== BT_3247 – DUF2723 domain-containing protein in Bacteroides thetaiotaomicron ==

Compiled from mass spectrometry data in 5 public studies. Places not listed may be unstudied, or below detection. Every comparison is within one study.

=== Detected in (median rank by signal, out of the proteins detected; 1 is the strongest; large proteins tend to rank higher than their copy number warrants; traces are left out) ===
- cultured cells | rank 810 of 1900 (4 studies, 690 to 920)
- cultured cells (Bacteroides thetaiotaomicron with Agathobacter rectalis) | rank 870 of 2000 (1 study)

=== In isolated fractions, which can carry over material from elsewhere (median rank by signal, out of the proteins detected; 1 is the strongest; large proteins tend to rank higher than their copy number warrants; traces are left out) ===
- cultured cells, membranes | rank 280 of 3200 (1 study)